== LOC100806281, Epimerase domain-containing protein in Glycine max [A0A0R4J4L1] ==

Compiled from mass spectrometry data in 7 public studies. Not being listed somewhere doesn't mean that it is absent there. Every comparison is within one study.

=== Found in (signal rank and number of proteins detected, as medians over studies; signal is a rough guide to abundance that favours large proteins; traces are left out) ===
- root [rank 95 of 5500 (1 study)]
- leaf [rank 230 of 1900 (3 studies, 44 to 890)]
- leaf (Glycine max with Tetranychus urticae) [rank 160 of 840 (1 study)]
- seed [rank 650 of 3500 (1 study)]
- alternative protein food [rank 840 of 4300 (1 study)]
- miso (microbial community with Glycine max) [rank 760 of 1200 (1 study)]

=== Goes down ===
- roots including hypocotyl of 4-day-old soybean seedlings, cultivar Enrei | flooding (2 days) vs non-flooded, in wild type | 1.7x (n=3)